IGLV10-54, Immunoglobulin lambda variable 10-54, Homo sapiens [A0A075B6I4]

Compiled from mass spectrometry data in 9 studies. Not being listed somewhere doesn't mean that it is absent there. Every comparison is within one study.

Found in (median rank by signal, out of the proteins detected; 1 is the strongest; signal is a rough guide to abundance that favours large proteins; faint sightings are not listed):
- blood serum  rank 250 of 400 (3 studies, 190 to 270)
- blood plasma  rank 290 of 530 (3 studies, 200 to 290)

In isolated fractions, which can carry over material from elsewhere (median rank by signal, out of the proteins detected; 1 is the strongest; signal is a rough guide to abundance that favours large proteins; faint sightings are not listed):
- blood plasma, extracellular vesicles  rank 260 of 1000 (2 studies, 180 to 340)
- ascites, extracellular vesicles  rank 440 of 2900 (1 study)

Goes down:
- ventilator-associated pneumonia vs healthy controls — serum from human adults — 3.5× (n=4)